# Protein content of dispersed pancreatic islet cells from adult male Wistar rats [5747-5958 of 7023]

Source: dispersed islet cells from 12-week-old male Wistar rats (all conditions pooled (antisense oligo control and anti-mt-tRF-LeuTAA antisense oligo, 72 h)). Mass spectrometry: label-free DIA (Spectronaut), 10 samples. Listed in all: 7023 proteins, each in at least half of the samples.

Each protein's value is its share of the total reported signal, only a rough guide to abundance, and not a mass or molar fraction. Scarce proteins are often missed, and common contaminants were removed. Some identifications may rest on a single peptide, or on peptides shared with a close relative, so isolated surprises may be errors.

Gene	Protein name	Abundance (ppm)
Podxl	Podocalyxin	3
Mical2	[F-actin]-monooxygenase MICAL2	3
Znfx1	Zinc finger, NFX1-type-containing 1	3
Inava	Innate immunity activator	3
B4galt7	Beta-1,4-galactosyltransferase 7	3
Ace2	Angiotensin-converting enzyme 2	3
Try3	Cationic trypsin-3	3
Cyb5r4	Cytochrome b5 reductase 4	3
Pdrg1	p53 and DNA damage-regulated protein 1	3
Rhbdd3	Rhomboid domain-containing protein 3	3
Hba-a3	Alpha globin	3
Timp2	Metalloproteinase inhibitor 2	3
Rfc4	Replication factor C (Activator 1) 4 (Predicted), isoform CRA_a	3
Pign	GPI ethanolamine phosphate transferase 1	3
Prkn	E3 ubiquitin-protein ligase parkin	3
Prtfdc1	Hypoxanthine phosphoribosyltransferase	3
Spout1	RCG45649, isoform CRA_a	3
Tarbp2	RISC-loading complex subunit TARBP2	3
Carmil2	Capping protein regulator and myosin 1 linker 2	3
Mafa/Mafb	Transcription factor MafA	3
Q5M845	UPF0462 protein C4orf33 homolog	3
Carmil3	Capping protein, Arp2/3 and myosin-I linker protein 3	3
Ehbp1	EH domain-binding protein 1	3
A0A096MJ98	VWFA domain-containing protein	3
Tmem135	Transmembrane protein 135	3
Pdk4	Protein-serine/threonine kinase	3
Qtrt1	Queuine tRNA-ribosyltransferase catalytic subunit 1	3
Ppp1r12b	Protein phosphatase 1 regulatory subunit	3
Dennd4c	DENN domain-containing 4C	3
Fam115c	Family with sequence similarity 115, member C	3
Prxl2b	Prostamide/prostaglandin F synthase	3
Wdr59	WD repeat domain 59	3
Oxa1l	OXA1L, mitochondrial inner membrane protein	2.9
Rfx3	Regulatory factor X3	2.9
Taok2	Serine/threonine-protein kinase TAO2	2.9
Gmpr	GMP reductase	2.9
Gramd1a	Protein Aster-A	2.9
RGD1307100	Similar to RIKEN cDNA D630029K19	2.9
Slc4a7	Sodium bicarbonate cotransporter 3	2.9
Gemin5	Gem (nuclear organelle)-associated protein 5	2.9
Smim26	RGD1566320 (Predicted)	2.9
Pde3a	cGMP-inhibited 3',5'-cyclic phosphodiesterase 3A	2.9
RGD1308430	Similar to 1700123O20Rik protein	2.9
Vsig8	Uncharacterized protein RGD1562464_predicted	2.9
Hlcs	Holocarboxylase synthetase	2.9
Dpep1	Dipeptidase 1	2.9
Rit2	GTP-binding protein Rit2	2.9
Pigo	GPI ethanolamine phosphate transferase 3	2.9
Pigr	Polymeric immunoglobulin receptor	2.9
Mapk8	Mitogen-activated protein kinase 8	2.9
Strada	STE20-related kinase adapter protein alpha	2.9
Hdac10	Polyamine deacetylase HDAC10	2.9
Tmem35a	Novel acetylcholine receptor chaperone	2.9
Med30	Mediator complex subunit 30	2.9
Eri1	3'-5' exoribonuclease 1	2.9
Kdm5c	[Histone H3]-trimethyl-L-lysine(4) demethylase	2.9
Wrap53	Telomerase Cajal body protein 1	2.9
Col5a2	Collagen type V alpha 2 chain	2.9
Ost4	Dolichyl-diphosphooligosaccharide--protein glycosyltransferase subunit 4	2.9
Tgfbrap1	Transforming growth factor, beta receptor-associated protein 1	2.9
Cep350	Centrosomal protein 350	2.9
Cacnb3	Voltage-dependent L-type calcium channel subunit beta-3	2.9
Vps8	VPS8 subunit of CORVET complex	2.9
Itih4	Inter-alpha-trypsin inhibitor heavy chain 4	2.9
Cic	Capicua transcriptional repressor	2.9
Capn5	Calpain-5	2.9
Tbpl1	TATA box-binding protein-like 1	2.9
Caskin2	Cask-interacting protein 2	2.9
Scarb1	Scavenger receptor class B member 1	2.9
Evi5	Ecotropic viral integration site 5	2.9
Dnase1l1	Deoxyribonuclease-1-like 1	2.8
Elp6	Elongator complex protein 6	2.8
Ddx10	RNA helicase	2.8
Sdhaf2	Succinate dehydrogenase assembly factor 2, mitochondrial	2.8
Nav2	Neuron navigator 2	2.8
Afmid	Kynurenine formamidase	2.8
Hoga1	4-hydroxy-2-oxoglutarate aldolase, mitochondrial	2.8
Entr1	Endosome-associated-trafficking regulator 1	2.8
Imp3	IMP U3 small nucleolar ribonucleoprotein 3	2.8
Mdn1	Midasin	2.8
Gtf2a2	Transcription initiation factor IIA subunit 2	2.8
Chchd1	Coiled-coil-helix-coiled-coil-helix domain containing 1 (Predicted), isoform CRA_a	2.8
Dda1	DET1- and DDB1-associated protein 1	2.8
Cybb	Cytochrome b-245 beta chain	2.8
Vav3	Vav guanine nucleotide exchange factor 3	2.8
Med11	Mediator of RNA polymerase II transcription subunit 11	2.8
Ttc39c	Tetratricopeptide repeat protein 39C	2.8
Wdr92	RCG23253, isoform CRA_a	2.8
Cdh13	Cadherin-13	2.8
Serpinh1	Serpin H1	2.8
LOC685767	Similar to OX-2 membrane glycoprotein precursor (MRC OX-2 antigen) (CD200 antigen)	2.8
Rbm28	RNA-binding motif protein 28	2.8
Pogz	Pogo transposable element-derived with ZNF domain	2.8
Mboat7l1	Membrane-bound O-acyltransferase domain-containing 7-like 1	2.8
RGD1564541	STING ER exit protein	2.8
RGD1307947	RNA ligase 1	2.8
Zfp428	Zinc finger protein 428	2.8
Smim14	Small integral membrane protein 14	2.8
Ccdc50	Coiled-coil domain-containing protein 50	2.8
Sfrp5	Secreted frizzled-related protein 5	2.8
Apip	Methylthioribulose-1-phosphate dehydratase	2.7
Lsm1	U6 snRNA-associated Sm-like protein LSm1	2.7
Glmn	FKBP-associated protein, isoform CRA_a	2.7
Atg13	Autophagy-related protein 13	2.7
Tsen15	Similar to RIKEN cDNA 5730449L18 (Predicted), isoform CRA_a	2.7
Gab2	GRB2-associated-binding protein 2	2.7
Lpcat4	Lysophosphatidylcholine acyltransferase 4	2.7
Ndst1	Bifunctional heparan sulfate N-deacetylase/N-sulfotransferase 1	2.7
Pacsin3	Protein kinase C and casein kinase substrate in neurons 3	2.7
Ppp1r13l	Protein phosphatase 1, regulatory subunit 13-like	2.7
Fem1b	Protein fem-1 homolog B	2.7
Sec22a	Vesicle-trafficking protein SEC22a	2.7
Wdr24	GATOR complex protein WDR24	2.7
Ap1ar	Adaptor-related protein complex 1-associated regulatory protein	2.7
Gpalpp1	GPALPP motifs-containing protein 1	2.7
Acsl5	Long-chain-fatty-acid--CoA ligase 5	2.7
Zcchc17	Similar to PS1D protein (Predicted)	2.7
Ptges3l	Prostaglandin E synthase 3-like	2.7
Ldb1	LIM domain-binding 1	2.7
Senp7	Sentrin-specific protease 7	2.7
Mgme1	Mitochondrial genome maintenance exonuclease 1	2.7
Stk10	Serine/threonine-protein kinase 10	2.7
Med6	Mediator of RNA polymerase II transcription subunit 6	2.7
Mrpl14	Large ribosomal subunit protein uL14m	2.7
Dmac2	Distal membrane-arm assembly complex protein 2	2.7
Ston2	Stonin-2	2.7
LOC100910275	Integral membrane protein DGCR2/IDD-like	2.7
L3hypdh	Trans-3-hydroxy-L-proline dehydratase	2.7
Sting1	Stimulator of interferon genes protein	2.7
Snx13	Sorting nexin 13	2.7
Gap43	Neuromodulin	2.6
Cd48	CD48 antigen	2.6
Oxld1	Oxidoreductase-like domain-containing 1	2.6
Plscr1	Phospholipid scramblase 1	2.6
Mt-co3	Cytochrome c oxidase subunit 3	2.6
Q505I4	UPF0235 protein C15orf40 homolog	2.6
Elovl5	Very long chain fatty acid elongase 5	2.6
Kin	Kin17 DNA and RNA-binding protein	2.6
Arhgap24	Rho GTPase-activating protein 24	2.6
Ankrd10	Ankyrin repeat domain 10	2.6
Gskip	GSK3B-interacting protein	2.6
Abcd1	ATP-binding cassette sub-family D member 1	2.6
Cnksr1	Connector enhancer of kinase suppressor of Ras 1	2.6
Tmem179b	RCG48101, isoform CRA_c	2.6
Bms1	BMS1 ribosome biogenesis factor	2.6
Khdc4	Brings lots of money 7	2.6
Sft2d3	Vesicle transport protein	2.6
Slc16a3	Monocarboxylate transporter 4	2.6
C17h5orf24	Similar to human chromosome 5 open reading frame 24	2.6
Eed	Embryonic ectoderm development	2.6
Ctnna2	Catenin alpha 2	2.6
Nom1	MI domain-containing protein	2.6
LOC680121	Similar to heat shock protein 8	2.6
Dyrk1a	Dual specificity tyrosine-phosphorylation-regulated kinase 1A	2.6
Gmip	Gem-interacting protein	2.6
Pde4c	Pde4c protein	2.6
Synpo	Synaptopodin	2.6
RGD1309350	5-hydroxyisourate hydrolase	2.6
Eef1akmt1	EEF1A lysine methyltransferase 1	2.6
Prdm2	PR domain zinc finger protein 2	2.6
Ndufa1	Complex I-MWFE	2.6
Appbp2	Amyloid protein-binding protein 2	2.6
Cnot8	Poly(A)-specific ribonuclease	2.6
Grk6	G protein-coupled receptor kinase 6	2.6
Ell	Elongation factor for RNA polymerase II	2.6
Clasrp	CLK4-associating serine/arginine rich protein	2.6
Slc7a4	Solute carrier family 7 (Cationic amino acid transporter, y+ system), member 4	2.5
Bnip3	BCL2-interacting protein 3	2.5
Gramd1b	GRAM domain-containing 1B	2.5
Mt2	Metallothionein-2	2.5
Spata2L	Similar to RIKEN cDNA 2610039E05 (Predicted), isoform CRA_a	2.5
Pkig	cAMP-dependent protein kinase inhibitor	2.5
Rnf214	Ring finger protein 214	2.5
Heatr5a	HEAT repeat-containing 5A	2.5
Cyp4f5	Cytochrome P450 4F5	2.5
Ttc4	Tetratricopeptide repeat domain 4	2.5
Gprasp2	G protein-coupled receptor-associated sorting protein 2	2.5
Stard13	StAR-related lipid transfer domain-containing 13	2.5
Myt1	Myelin transcription factor 1	2.5
Ibtk	Inhibitor of Bruton tyrosine kinase	2.5
Gpt2	Glutamic--pyruvic transaminase 2	2.5
Rab13	Ras-related protein Rab-13	2.5
Ric8b	Chaperone Ric-8B	2.5
Arf2	ADP-ribosylation factor 2	2.5
Rnf41	E3 ubiquitin-protein ligase NRDP1	2.5
Mvk	Mevalonate kinase	2.5
Slc4a1	Band 3 anion transport protein	2.5
Lyst	BEACH-type PH domain-containing protein	2.5
Pip5k1a	Phosphatidylinositol 4-phosphate 5-kinase type-1 alpha	2.5
Rpap1	RNA polymerase II-associated protein 1	2.5
Med17	Mediator of RNA polymerase II transcription subunit 17	2.5
Men1	Menin	2.5
Immp1l	Mitochondrial inner membrane protease subunit	2.5
Fam50b	Family with sequence similarity 50, member B	2.5
Stat5a	Signal transducer and activator of transcription	2.4
Slc4a4	Electrogenic sodium bicarbonate cotransporter 1	2.4
Slc7a6os	Probable RNA polymerase II nuclear localization protein SLC7A6OS	2.4
Mrgbp	MRG/MORF4L-binding protein	2.4
Mthfd2l	Bifunctional methylenetetrahydrofolate dehydrogenase/cyclohydrolase 2, mitochondrial	2.4
Fbxo9	F-box only protein 9	2.4
Lrrc41	Leucine-rich repeat-containing protein 41	2.4
Nbn	Nibrin	2.4
Ssna1	SS nuclear autoantigen 1	2.4
Mrpl30	Large ribosomal subunit protein uL30m	2.4
LOC100911674	N-acetyltransferase domain-containing protein 1	2.4
Smg6	SMG6 nonsense mediated mRNA decay factor	2.4
Actr5	Actin-related protein 5	2.4
Pacsin1	Protein kinase C and casein kinase substrate in neurons protein 1	2.4
Dock6	Dedicator of cytokinesis 6	2.4
Ahsa2	Activator of HSP90 ATPase homolog 2	2.4
Cptp	Ceramide-1-phosphate transfer protein	2.4
Ttc39a	Tetratricopeptide repeat protein 39A	2.4